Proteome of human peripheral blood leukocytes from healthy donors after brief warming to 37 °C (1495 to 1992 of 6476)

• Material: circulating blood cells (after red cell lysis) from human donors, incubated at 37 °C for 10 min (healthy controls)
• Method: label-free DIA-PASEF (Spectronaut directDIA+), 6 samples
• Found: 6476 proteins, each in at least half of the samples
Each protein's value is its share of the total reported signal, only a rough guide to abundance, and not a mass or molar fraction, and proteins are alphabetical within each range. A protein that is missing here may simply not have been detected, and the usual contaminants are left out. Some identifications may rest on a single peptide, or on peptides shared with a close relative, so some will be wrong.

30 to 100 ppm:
• AAMDC
• ABCF1
• ABHD10
• ABRAXAS2
• ACAA1
• ACAD9
• ACADS
• ACO1
• ACOT9
• ACOX1
• ACSL3
• ACTR10
• ACYP1
• ADA2
• ADAM8
• ADAP1
• ADD2
• ADGRG3
• AGFG1
• AGK
• AGPAT2
• AGPS
• AHCYL2
• AIMP1
• AIMP2
• ALDH4A1
• ALDH6A1
• ALOX12
• ANKRD13A
• ANKRD22
• APOH
• ARFGEF1
• ARHGAP17
• ARHGAP18
• ARHGEF18
• ARL1
• ARL6IP1
• ARMT1
• ARPP19
• ASRGL1
• ATOX1
• ATP11B
• ATP1B3
• ATP5MK
• ATP6AP2
• ATP6V0A1
• ATP6V0C
• ATP6V1C1
• BABAM2
• BAG6
• BBS1
• BCL2L13
• BICD2
• BOLA2
• BRD4
• BRK1
• C11orf54
• C11orf68
• C1QBP
• CAD
• CAMK1
• CARHSP1
• CARS1
• CASP4
• CCDC22
• CCDC25
• CCDC93
• CD101
• CD2AP
• CD37
• CD58
• CD93
• CELF2
• CEPT1
• CHCHD3
• CHD4
• CHMP1B
• CHMP2A
• CHMP3
• CIAO1
• CIAPIN1
• CKAP5
• CKLF
• CLEC12A
• CLEC5A
• CLINT1
• CLIP1
• CLU
• CNPY2
• COASY
• COMT
• COPE
• COPG2
• COPZ1
• COX6B1
• CPNE2
• CPSF2
• CPSF7
• CPT2
• CREB1
• CRKL
• CRYZ
• CSTF2
• CTDP1
• CUL4B
• CUL5
• CXorf38
• DARS2
• DCK
• DDAH2
• DENR
• DERA
• DHX16
• DIAPH2
• DKC1
• DLD
• DNAJA2
• DNAJB1
• DNAJB11
• DNAJC9
• DOCK10
• DRAP1
• DRG1
• DTYMK
• DYNC1I2
• DYNC1LI1
• DYRK2
• EBP
• ECI1
• EHD3
• EIF2AK2
• EIF3H
• EIF3M
• EIF4G1
• EIPR1
• EMILIN1
• EML3
• ENOPH1
• ENPP4
• EPHX1
• ERAP1
• ERGIC1
• ERMP1
• ESYT2
• EVL
• EXOC1
• FASN
• FES
• FH
• FHIP2A
• FHL3
• FHOD1
• FKBP8
• FNTA
• FUCA1
• GAA
• GAK
• GALM
• GBF1
• GBP1
• GCLC
• GGA1
• GHITM
• GLB1
• GLRX3
• GLTP
• GLYR1
• GM2A
• GMDS
• GMPR2
• GNG5
• GP6
• GTPBP1
• H2AC4/H2AC11/H2AC7/…
• HERC4
• HIKESHI
• HLA-A
• HLA-DRA
• HMGCL
• HMGN4
• HOOK3
• HPX
• HSD17B11
• HSD17B12
• HSP90AB4P
• HSPH1
• HTATIP2
• HUWE1
• IARS2
• IDE
• IER3IP1
• IFI30
• IRAG2
• ITPRIP
• IVD
• JPT1
• KBTBD4
• KIF2A
• KLC1
• KPNA3
• KPNA6
• LAIR1
• LAMTOR2
• LCMT1
• LILRA3
• LILRA6
• LILRB2
• LNPEP
• LONP1
• LPCAT3
• LRBA
• LRRC47
• LRRK2
• LST1
• LTB4R
• LUC7L
• LY6G6F
• LYPLAL1
• LZIC
• M6PR
• MAGT1
• MANBA
• MAP2K2
• MAP2K3
• MARCKS
• MARK2
• MAX
• MBNL1
• MCMBP
• MEFV
• MESD
• MINDY1
• MME
• MOSPD2
• MPG
• MPHOSPH8
• MPP1
• MSRB1
• MTAP
• MTDH
• MYCBP
• MYDGF
• MYH1/MYH8/MYH13/…
• MYO9B
• NAA10
• NACA
• NAGA
• NARS1
• NASP
• NAXE
• NCOA7
• NDUFA10
• NDUFA5
• NDUFA8
• NDUFB1
• NDUFB10
• NDUFB3
• NDUFB9
• NDUFS1
• NDUFS2
• NDUFS3
• NECAP2
• NEXN
• NHLRC2
• NHP2
• NID1
• NIPSNAP1
• NIT1
• NMT1
• NOP56
• NPM1
• NRGN
• NUCB2
• NUDT21
• NUP54
• NUP98
• NUTF2
• OGA
• OGT
• OSBP
• OSBPL8
• OTULINL
• PAN3
• PARP4
• PAXX
• PBDC1
• PCBD1
• PCNP
• PDAP1
• PDCD6
• PDE4DIP
• PDS5B
• PECR
• PEF1
• PFDN5
• PFDN6
• PFKFB2
• PGRMC1
• PHGDH
• PHKA2
• PHYKPL
• PICALM
• PIK3AP1
• PIN4
• PIP4K2C
• PLCH1
• PLEKHF1
• PLXNA4
• PMM2
• PNKP
• POLR1C
• PPCDC
• PPCS
• PPID
• PPIL1
• PPIP5K2
• PPM1F
• PPME1
• PPP1R18
• PPP1R2
• PPP1R9B
• PPP2R5A
• PPP4C
• PPP5C
• PPP6C
• PREB
• PREP
• PRF1
• PRKAA1
• PRPF3
• PRPF31
• PRPSAP1
• PRPSAP2
• PRSS57
• PSIP1
• PSMB3
• PSMB7
• PSMD6
• PSTPIP2
• PTK2B
• PTPN1
• PTPN11
• PTPN12
• PTPN7
• PUF60
• QKI
• RAB24
• RAB33A
• RAB38
• RAB3GAP2
• RAB43
• RAB4B
• RAB9A
• RABGGTA
• RABL6
• RAD21
• RALA
• RALGAPA2
• RALY
• RANBP3
• RANGAP1
• RASA3
• RASSF5
• RBBP9
• RBM22
• RBM25
• RCOR1
• RDH11
• RELA
• RENBP
• RGS10
• RGS14
• RHOF
• RNF103-CHMP3
• RNF213
• RPIA
• RPL13A
• RPL23A
• RPL31
• RPL38
• RPS20
• RPS4X
• RRAGC
• SART3
• SCAMP2
• SCFD1
• SCPEP1
• SDF2L1
• SEC16A
• SEC23A
• SEC23B
• SEC23IP
• SEC61B
• SEC62
• SELL
• SEMA4A
• SEPTIN1
• SGTA
• SGTB
• SH3GLB1
• SHMT1
• SIGLEC5
• SIN3A
• SIPA1
• SIRPA
• SLC16A3
• SLC25A5
• SLC27A2
• SLC30A7
• SMARCA1
• SMARCA5
• SNRNP40
• SNRPA
• SNRPB/SNRPN
• SNRPGP15/SNRPG
• SNX12
• SNX6
• SON
• SP100
• SPG21
• SPTBN2
• SPTLC2
• SRRT
• SSR1
• STK38
• STT3A
• STX11
• STXBP3
• SUCLG1
• SULT1B1
• SUMO1
• SUMO2
• SUPT16H
• SVIL
• SVIP
• SWAP70
• SYTL4
• TANGO2
• TARDBP
• TBC1D10C
• TBC1D13
• TCERG1
• TCIRG1
• TCN1
• TCOF1
• TECR
• TFG
• THEMIS2
• TIMM13
• TIMP1
• TIPRL
• TMED7
• TMEM160
• TMEM167A
• TMEM205
• TMEM33
• TMX3
• TNFAIP2
• TNFAIP8
• TOLLIP
• TOM1
• TP53I3
• TP53RK
• TPR
• TRIM25
• TRIR
• TSC22D3
• TSG101
• TST
• TTC1
• TTLL12
• TTR
• TXNL4A
• UBA2
• UBA7
• UBASH3B
• UBR4
• UBTF
• UCHL5
• UFL1
• UGT2B4
• UMPS
• UPF1
• UQCRQ
• USP15
• USP47
• VBP1
• VMA21
• VPS13C
• VPS25
• VTN
• WASHC5
• WDR5
• WNK1
• XPO1
• YBX1
• ZNF207
• ZNF212